# Protein composition of mouse colonic intestinal epithelial cells (1 to 321 of 7724)

Epithelial cells were enriched from the colons of mice that were either mock-inoculated or orally infected with Citrobacter rodentium, then analysed by tandem-mass-tag proteomics. C. rodentium is an attaching and effacing bacterium that colonises the mouse colon and models human enteropathogenic and enterohaemorrhagic Escherichia coli. Infected and uninfected animals are combined here, so the ranking describes colonic epithelium in general rather than any one condition.

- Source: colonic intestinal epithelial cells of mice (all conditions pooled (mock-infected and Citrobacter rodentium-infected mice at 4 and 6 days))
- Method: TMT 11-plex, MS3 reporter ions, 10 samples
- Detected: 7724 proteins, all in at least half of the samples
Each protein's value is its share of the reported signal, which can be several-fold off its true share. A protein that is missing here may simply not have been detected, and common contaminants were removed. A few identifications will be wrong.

rank	gene	protein	abundance (%)
1	Krt19	Keratin, type I cytoskeletal 19	0.83
2	Krt8	Keratin, type II cytoskeletal 8	0.78
3	Myh9	Myosin-9	0.47
4	Hspd1	60 kDa heat shock protein, mitochondrial	0.44
5	Plec	Plectin	0.43
6	Atp5f1a	ATP synthase F(1) complex subunit alpha, mitochondrial	0.38
7	Muc2	Mucin-2	0.35
8	Atp1a1	Sodium/potassium-transporting ATPase subunit alpha-1	0.35
9	Flnb	Filamin-B	0.34
10	Sptan1	Spectrin alpha chain, non-erythrocytic 1	0.31
11	Actb	Actin, cytoplasmic 1	0.29
12	Hspa5	Endoplasmic reticulum chaperone BiP	0.29
13	Atp5f1b	ATP synthase F(1) complex catalytic subunit beta, mitochondrial	0.28
14	Sptbn1	Spectrin beta chain, non-erythrocytic 1	0.28
15	Actn4	Alpha-actinin-4	0.28
16	Dync1h1	Cytoplasmic dynein 1 heavy chain 1	0.28
17	Dsp	Desmoplakin	0.27
18	Myh14	Myosin-14	0.26
19	Cltc	Clathrin heavy chain 1	0.25
20	P4hb	Protein disulfide-isomerase	0.25
21	Rrbp1	Ribosome-binding protein 1	0.24
22	Calr	Calreticulin	0.24
23	Gapdh	Glyceraldehyde-3-phosphate dehydrogenase	0.24
24	Vdac1	Non-selective voltage-gated ion channel VDAC1	0.23
25	Gfpt1	Glutamine--fructose-6-phosphate aminotransferase [isomerizing] 1	0.22
26	Krt20	Keratin, type I cytoskeletal 20	0.21
27	Hsp90b1	Endoplasmin	0.21
28	Krt18	Keratin, type I cytoskeletal 18	0.2
29	Hspa9	Stress-70 protein, mitochondrial	0.2
30	Hspa8	Heat shock cognate 71 kDa protein	0.18
31	H4c1	Histone H4	0.18
32	Hsp90ab1	Heat shock protein HSP 90-beta	0.18
33	Lmna	Prelamin-A/C	0.18
34	Ckmt1	Creatine kinase U-type, mitochondrial	0.18
35	Vdac2	Non-selective voltage-gated ion channel VDAC2	0.18
36	Pdia3	Protein disulfide-isomerase A3	0.18
37	Pkm	Pyruvate kinase PKM	0.17
38	Agr2	Anterior gradient protein 2 homolog	0.16
39	Iqgap1	Ras GTPase-activating-like protein IQGAP1	0.16
40	Ogdh	2-oxoglutarate dehydrogenase complex component E1	0.15
41	Aco2	Aconitate hydratase, mitochondrial	0.15
42	Hdlbp	Vigilin	0.14
43	Eef1a1	Elongation factor 1-alpha 1	0.14
44	Pdia4	Protein disulfide-isomerase A4	0.14
45	Fasn	Fatty acid synthase	0.14
46	Eno1	Alpha-enolase	0.14
47	Vil1	Villin-1	0.13
48	Hnrnpu	Heterogeneous nuclear ribonucleoprotein U	0.13
49	Syne2	Nesprin-2	0.13
50	Sdha	Succinate dehydrogenase [ubiquinone] flavoprotein subunit, mitochondrial	0.13
51	Acly	ATP-citrate synthase	0.13
52	Lgals4	Galectin-4	0.13
53	Macf1	Microtubule-actin cross-linking factor 1, isoforms 1/2/3/4	0.13
54	Rps3a	Small ribosomal subunit protein eS1	0.13
55	Iqgap2	Ras GTPase-activating-like protein IQGAP2	0.13
56	Txn	Thioredoxin	0.12
57	Tln1	Talin-1	0.12
58	Tpr	Nucleoprotein TPR	0.12
59	Mvp	Major vault protein	0.12
60	Lrpprc	Leucine-rich PPR motif-containing protein, mitochondrial	0.12
61	Snrnp200	U5 small nuclear ribonucleoprotein 200 kDa helicase	0.12
62	Hadha	Trifunctional enzyme subunit alpha, mitochondrial	0.12
63	Ctnnd1	Catenin delta-1	0.12
64	Lgals6	Galectin-6	0.12
65	Clca1	Calcium-activated chloride channel regulator 1	0.12
66	Cdh17	Cadherin-17	0.11
67	Copa	Coatomer subunit alpha	0.11
68	Sqor	Sulfide:quinone oxidoreductase, mitochondrial	0.11
69	Ranbp2	E3 SUMO-protein ligase RanBP2	0.11
70	Canx	Calnexin	0.11
71	Tm9sf2	Transmembrane 9 superfamily member 2	0.11
72	Maoa	Amine oxidase [flavin-containing] A	0.11
73	Uqcrc1	Cytochrome b-c1 complex subunit 1, mitochondrial	0.11
74	Uggt1	UDP-glucose:glycoprotein glucosyltransferase 1	0.11
75	Eppk1	Epiplakin	0.11
76	Slc25a5	ADP/ATP translocase 2	0.11
77	Ncl	Nucleolin	0.11
78	Dstn	Destrin	0.11
79	Rnf213	E3 ubiquitin-protein ligase RNF213	0.11
80	Acadl	Long-chain specific acyl-CoA dehydrogenase, mitochondrial	0.11
81	Immt	MICOS complex subunit Mic60	0.11
82	Mdh2	Malate dehydrogenase, mitochondrial	0.11
83	Tufm	Elongation factor Tu, mitochondrial	0.11
84	Ctnna1	Catenin alpha-1	0.11
85	Hsp90aa1	Heat shock protein HSP 90-alpha	0.11
86	Eprs1	Bifunctional glutamate/proline--tRNA ligase	0.1
87	Atp5f1c	ATP synthase F(1) complex subunit gamma, mitochondrial	0.1
88	Eef2	Elongation factor 2	0.1
89	Rps3	Small ribosomal subunit protein uS3	0.1
90	Rps27a	Ubiquitin-ribosomal protein eS31 fusion protein	0.1
91	Myo1a	Unconventional myosin-Ia	0.1
92	Tkt	Transketolase	0.1
93	Myo1d	Unconventional myosin-Id	0.1
94	Slc25a3	Solute carrier family 25 member 3	0.1
95	Ndufs1	NADH-ubiquinone oxidoreductase 75 kDa subunit, mitochondrial	0.1
96	Myh11	Myosin-11	0.1
97	Uqcrc2	Cytochrome b-c1 complex subunit 2, mitochondrial	0.1
98	Hbb-b1	Hemoglobin subunit beta-1	0.1
99	Itgb4	Integrin beta-4	0.099
100	Numa1	Nuclear mitotic apparatus protein 1	0.099
101	Prpf8	Pre-mRNA-processing-splicing factor 8	0.097
102	Vcp	Transitional endoplasmic reticulum ATPase	0.097
103	Akap9	A-kinase anchor protein 9	0.097
104	Pdxdc1	Pyridoxal-dependent decarboxylase domain-containing protein 1	0.096
105	Atp2a2	Sarcoplasmic/endoplasmic reticulum calcium ATPase 2	0.096
106	Itpr3	Inositol 1,4,5-trisphosphate-gated calcium channel ITPR3	0.095
107	Atp2a3	Sarcoplasmic/endoplasmic reticulum calcium ATPase 3	0.094
108	Hnrnpl	Heterogeneous nuclear ribonucleoprotein L	0.094
109	Aldh1b1	Aldehyde dehydrogenase X, mitochondrial	0.092
110	Mia3	Transport and Golgi organization protein 1 homolog	0.092
111	Pgk1	Phosphoglycerate kinase 1	0.092
112	Vwa8	von Willebrand factor A domain-containing protein 8	0.092
113	Anxa2	Annexin A2	0.092
114	Flna	Filamin-A	0.091
115	Postn	Periostin	0.091
116	Hyou1	Hypoxia up-regulated protein 1	0.089
117	Ddx21	Nucleolar RNA helicase 2	0.089
118	Atp12a	Potassium-transporting ATPase alpha chain 2	0.089
119	Aldoa	Fructose-bisphosphate aldolase A	0.089
120	Vps13c	Intermembrane lipid transfer protein VPS13C	0.089
121	Pigr	Polymeric immunoglobulin receptor	0.087
122	Gmds	GDP-mannose 4,6 dehydratase	0.087
123	Copb1	Coatomer subunit beta	0.086
124	Gcn1	Stalled ribosome sensor GCN1	0.085
125	Pc	Pyruvate carboxylase, mitochondrial	0.085
126	Aldh2	Aldehyde dehydrogenase, mitochondrial	0.084
127	Uba1	Ubiquitin-like modifier-activating enzyme 1	0.084
128	Copb2	Coatomer subunit beta'	0.084
129	C1qbp	Complement component 1 Q subcomponent-binding protein, mitochondrial	0.083
130	Myo7b	Unconventional myosin-VIIb	0.083
131	Gne	Bifunctional UDP-N-acetylglucosamine 2-epimerase/N-acetylmannosamine kinase	0.083
132	Myo18a	Unconventional myosin-XVIIIa	0.083
133	Rpn1	Dolichyl-diphosphooligosaccharide--protein glycosyltransferase subunit 1	0.082
134	Myo6	Unconventional myosin-VI	0.082
135	Eea1	Early endosome antigen 1	0.082
136	Ethe1	Persulfide dioxygenase ETHE1, mitochondrial	0.082
137	Dsg2	Desmoglein-2	0.082
138	Suclg2	Succinate--CoA ligase [GDP-forming] subunit beta, mitochondrial	0.081
139	Ddx1	ATP-dependent RNA helicase DDX1	0.081
140	Krt7	Keratin, type II cytoskeletal 7	0.08
141	Lima1	LIM domain and actin-binding protein 1	0.08
142	Alb	Albumin	0.08
143	Cdh1	Cadherin-1	0.08
144	Mki67	Proliferation marker protein Ki-67	0.08
145	Cs	Citrate synthase, mitochondrial	0.08
146	Golm1	Golgi membrane protein 1	0.079
147	Golga4	Golgin subfamily A member 4	0.079
148	Lmnb1	Lamin-B1	0.079
149	Tf	Serotransferrin	0.079
150	Prdx6	Peroxiredoxin-6	0.078
151	Rpl17	Large ribosomal subunit protein uL22	0.078
152	Hk1	Hexokinase-1	0.078
153	Mthfd1	C-1-tetrahydrofolate synthase, cytoplasmic	0.078
154	Idh1	Isocitrate dehydrogenase [NADP] cytoplasmic	0.078
155	Ganab	Neutral alpha-glucosidase AB	0.078
156	Fh	Fumarate hydratase, mitochondrial	0.078
157	Glud1	Glutamate dehydrogenase 1, mitochondrial	0.078
158	Hnrnpm	Heterogeneous nuclear ribonucleoprotein M	0.077
159	Hk2	Hexokinase-2	0.077
160	Lrba	Lipopolysaccharide-responsive and beige-like anchor protein	0.077
161	Top2b	DNA topoisomerase 2-beta	0.076
162	Chd4	Chromodomain-helicase-DNA-binding protein 4	0.075
163	Cox5b	Cytochrome c oxidase subunit 5B, mitochondrial	0.075
164	Myo5b	Unconventional myosin-Vb	0.075
165	Hnrnpa3	Heterogeneous nuclear ribonucleoprotein A3	0.075
166	Vcl	Vinculin	0.075
167	Dmbt1	Scavenger receptor cysteine-rich domain-containing protein DMBT1	0.074
168	Wdr1	WD repeat-containing protein 1	0.074
169	Rpl23a	Large ribosomal subunit protein uL23	0.074
170	Ppa1	Inorganic pyrophosphatase	0.073
171	Trap1	Heat shock protein 75 kDa, mitochondrial	0.073
172	Pdcd6ip	Programmed cell death 6-interacting protein	0.073
173	Hnrnpa2b1	Heterogeneous nuclear ribonucleoproteins A2/B1	0.073
174	Mybbp1a	Myb-binding protein 1A	0.072
175	Sf3b3	Splicing factor 3B subunit 3	0.071
176	Ywhaz	14-3-3 protein zeta/delta	0.071
177	Atp1b1	Sodium/potassium-transporting ATPase subunit beta-1	0.071
178	Ppia	Peptidyl-prolyl cis-trans isomerase A	0.071
179	Ca1	Carbonic anhydrase 1	0.07
180	Ak2	Adenylate kinase 2, mitochondrial	0.07
181	Rpl3	Large ribosomal subunit protein uL3	0.07
182	Vdac3	Non-selective voltage-gated ion channel VDAC3	0.07
183	Aifm1	Apoptosis-inducing factor 1, mitochondrial	0.07
184	Dld	Dihydrolipoyl dehydrogenase, mitochondrial	0.069
185	Tjp1	Tight junction protein 1	0.069
186	Dhx9	ATP-dependent RNA helicase A	0.068
187	Idh3a	Isocitrate dehydrogenase [NAD] subunit alpha, mitochondrial	0.068
188	Ubr4	E3 ubiquitin-protein ligase UBR4	0.068
189	Ddx3x	ATP-dependent RNA helicase DDX3X	0.068
190	Ndufs2	NADH dehydrogenase [ubiquinone] iron-sulfur protein 2, mitochondrial	0.068
191	Ctnnb1	Catenin beta-1	0.067
192	Rplp0	Large ribosomal subunit protein uL10	0.066
193	Hspa4	Heat shock 70 kDa protein 4	0.066
194	Letm1	Mitochondrial proton/calcium exchanger protein	0.066
195	Hnrnpf	Heterogeneous nuclear ribonucleoprotein F	0.065
196	Skt	Sickle tail protein	0.065
197	Myof	Myoferlin	0.065
198	Bdh1	D-beta-hydroxybutyrate dehydrogenase, mitochondrial	0.065
199	Oxct1	Succinyl-CoA:3-ketoacid coenzyme A transferase 1, mitochondrial	0.065
200	Cct7	T-complex protein 1 subunit eta	0.065
201	Pfn1	Profilin-1	0.065
202	Pfkp	ATP-dependent 6-phosphofructokinase, platelet type	0.065
203	Hadhb	Trifunctional enzyme subunit beta, mitochondrial	0.065
204	Acaca	Acetyl-CoA carboxylase 1	0.064
205	Atp5pb	ATP synthase peripheral stalk subunit b, mitochondrial	0.064
206	Atp5pd	ATP synthase peripheral stalk subunit d, mitochondrial	0.064
207	Sf3b1	Splicing factor 3B subunit 1	0.064
208	Suclg1	Succinate--CoA ligase [ADP/GDP-forming] subunit alpha, mitochondrial	0.064
209	Ca2	Carbonic anhydrase 2	0.064
210	Rps10	Small ribosomal subunit protein eS10	0.063
211	Afdn	Afadin	0.063
212	Ktn1	Kinectin	0.063
213	Bcap31	B-cell receptor-associated protein 31	0.063
214	Prdx1	Peroxiredoxin-1	0.063
215	Dnaja2	DnaJ homolog subfamily A member 2	0.062
216	Slc12a2	Solute carrier family 12 member 2	0.062
217	Galnt7	N-acetylgalactosaminyltransferase 7	0.062
218	Actn1	Alpha-actinin-1	0.062
219	Pitrm1	Presequence protease, mitochondrial	0.061
220	Clca4a	Calcium-activated chloride channel regulator 4A	0.061
221	Kif5b	Kinesin-1 heavy chain	0.061
222	Diaph1	Protein diaphanous homolog 1	0.061
223	Syncrip	Heterogeneous nuclear ribonucleoprotein Q	0.061
224	Cct8	T-complex protein 1 subunit theta	0.061
225	Ugp2	UTP--glucose-1-phosphate uridylyltransferase	0.061
226	Pgd	6-phosphogluconate dehydrogenase, decarboxylating	0.061
227	Npm1	Nucleophosmin	0.061
228	Rpl7	Large ribosomal subunit protein uL30	0.06
229	Eif3a	Eukaryotic translation initiation factor 3 subunit A	0.06
230	Smc3	Structural maintenance of chromosomes protein 3	0.06
231	Pls1	Plastin-1	0.06
232	Tcp1	T-complex protein 1 subunit alpha	0.06
233	Aldh1l1	Cytosolic 10-formyltetrahydrofolate dehydrogenase	0.06
234	Eef1g	Elongation factor 1-gamma	0.059
235	Snd1	Staphylococcal nuclease domain-containing protein 1	0.059
236	Cct4	T-complex protein 1 subunit delta	0.059
237	Hnrnpul2	Heterogeneous nuclear ribonucleoprotein U-like protein 2	0.059
238	Iars1	Isoleucine--tRNA ligase, cytoplasmic	0.059
239	Lonp1	Lon protease homolog, mitochondrial	0.059
240	Rpl4	Large ribosomal subunit protein uL4	0.059
241	Smc1a	Structural maintenance of chromosomes protein 1A	0.058
242	Gcc2	GRIP and coiled-coil domain-containing protein 2	0.058
243	Acad11	Acyl-CoA dehydrogenase family member 11	0.058
244	Vars1	Valine--tRNA ligase	0.058
245	Ppib	Peptidyl-prolyl cis-trans isomerase B	0.058
246	Glg1	Golgi apparatus protein 1	0.058
247	Rpl7a	Large ribosomal subunit protein eL8	0.058
248	Vapa	Vesicle-associated membrane protein-associated protein A	0.058
249	Rps2	Small ribosomal subunit protein uS5	0.058
250	Myl6	Myosin light polypeptide 6	0.058
251	Cd2ap	CD2-associated protein	0.058
252	Cyc1	Cytochrome c1, heme protein, mitochondrial	0.058
253	Afg3l2	Mitochondrial inner membrane m-AAA protease component AFG3L2	0.058
254	Ezr	Ezrin	0.058
255	Misp	Mitotic interactor and substrate of PLK1	0.057
256	Opa1	Dynamin-like GTPase OPA1, mitochondrial	0.057
257	Cnnm4	Metal transporter CNNM4	0.057
258	H2bc7	Histone H2B type 1-F/J/L	0.057
259	Actr3	Actin-related protein 3	0.057
260	Nucb1	Nucleobindin-1	0.057
261	Tpp2	Tripeptidyl-peptidase 2	0.057
262	Acadvl	Very long-chain specific acyl-CoA dehydrogenase, mitochondrial	0.057
263	Rps15a	Small ribosomal subunit protein uS8	0.057
264	Anxa1	Annexin A1	0.057
265	Cct3	T-complex protein 1 subunit gamma	0.056
266	Cox5a	Cytochrome c oxidase subunit 5A, mitochondrial	0.056
267	Lrp1	Prolow-density lipoprotein receptor-related protein 1	0.056
268	Sucla2	Succinate--CoA ligase [ADP-forming] subunit beta, mitochondrial	0.056
269	Polr2a	DNA-directed RNA polymerase II subunit RPB1	0.056
270	Top2a	DNA topoisomerase 2-alpha	0.056
271	C3	Complement C3	0.056
272	Ldha	L-lactate dehydrogenase A chain	0.055
273	Ckap5	Cytoskeleton-associated protein 5	0.055
274	Serpinb1a	Leukocyte elastase inhibitor A	0.055
275	Zzef1	Zinc finger ZZ-type and EF-hand domain-containing protein 1	0.055
276	Eif4g1	Eukaryotic translation initiation factor 4 gamma 1	0.055
277	Psmd1	26S proteasome non-ATPase regulatory subunit 1	0.055
278	Abcd3	ATP-binding cassette sub-family D member 3	0.055
279	Ddb1	DNA damage-binding protein 1	0.055
280	Cgn	Cingulin	0.054
281	Pygb	Glycogen phosphorylase, brain form	0.054
282	Cmas	N-acylneuraminate cytidylyltransferase	0.054
283	Idh3g	Isocitrate dehydrogenase [NAD] subunit gamma 1, mitochondrial	0.054
284	Cct5	T-complex protein 1 subunit epsilon	0.054
285	Huwe1	E3 ubiquitin-protein ligase HUWE1	0.054
286	Gpd2	Glycerol-3-phosphate dehydrogenase, mitochondrial	0.054
287	Gsn	Gelsolin	0.054
288	Pgam1	Phosphoglycerate mutase 1	0.054
289	Rnasel	2-5A-dependent ribonuclease	0.054
290	Ddx5	Probable ATP-dependent RNA helicase DDX5	0.054
291	Nans	N-acetylneuraminate-9-phosphate synthase	0.054
292	Ugdh	UDP-glucose 6-dehydrogenase	0.053
293	Khsrp	Far upstream element-binding protein 2	0.053
294	Pof1b	Protein POF1B	0.053
295	Etfa	Electron transfer flavoprotein subunit alpha, mitochondrial	0.053
296	Tpi1	Triosephosphate isomerase	0.053
297	Lrrc59	Leucine-rich repeat-containing protein 59	0.053
298	Cct2	T-complex protein 1 subunit beta	0.053
299	Prrc2c	Protein PRRC2C	0.053
300	Plxnb2	Plexin-B2	0.053
301	Akap13	A-kinase anchor protein 13	0.053
302	Calu	Calumenin	0.052
303	Rpl5	Large ribosomal subunit protein uL18	0.052
304	Rps4x	Small ribosomal subunit protein eS4	0.052
305	Acsm3	Acyl-coenzyme A synthetase ACSM3, mitochondrial	0.052
306	Jup	Junction plakoglobin	0.052
307	Phb2	Prohibitin-2	0.052
308	Pcca	Propionyl-CoA carboxylase alpha chain, mitochondrial	0.052
309	Epcam	Epithelial cell adhesion molecule	0.052
310	Cap1	Adenylyl cyclase-associated protein 1	0.052
311	Pds5a	Sister chromatid cohesion protein PDS5 homolog A	0.052
312	Plekha6	Pleckstrin homology domain-containing family A member 6	0.051
313	Sec31a	Protein transport protein Sec31A	0.051
314	Iars2	Isoleucine--tRNA ligase, mitochondrial	0.051
315	Dnajc3	DnaJ homolog subfamily C member 3	0.051
316	Gdi2	Rab GDP dissociation inhibitor beta	0.051
317	Scp2	Sterol carrier protein 2	0.051
318	Eftud2	116 kDa U5 small nuclear ribonucleoprotein component	0.051
319	Ascc3	Activating signal cointegrator 1 complex subunit 3	0.051
320	Zg16	Zymogen granule membrane protein 16	0.051
321	Nop56	Nucleolar protein 56	0.051

Epithelial intermediate-filament keratins Krt19 and Krt8 lead the list, and Krt20, Krt18, the brush-border protein villin and the sodium pump Atp1a1 are also abundant, as expected for absorptive colonocytes. Goblet-cell products are also prominent, including the gel-forming mucin Muc2 and the mucin-folding protein Agr2, along with ER chaperones such as BiP, endoplasmin and protein disulfide-isomerases that fit a heavily secretory tissue. Mitochondrial ATP synthase, TCA-cycle enzymes and mitochondrial creatine kinase reflect the oxidative metabolism of colonic epithelium. Values are each protein's share of the total measured protein signal, not absolute amounts.